== Pet112l (Glutamyl-tRNA(Gln) amidotransferase subunit B, mitochondrial), Rattus norvegicus ==

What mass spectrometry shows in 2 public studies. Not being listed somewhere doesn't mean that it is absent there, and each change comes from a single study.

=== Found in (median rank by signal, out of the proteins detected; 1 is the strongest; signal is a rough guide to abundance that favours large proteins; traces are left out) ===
- cardiomyocytes  #3000 of 5500 (1 study)
- medial prefrontal cortex  #2700 of 4500 (1 study)
- nucleus accumbens  #2900 of 4600 (1 study)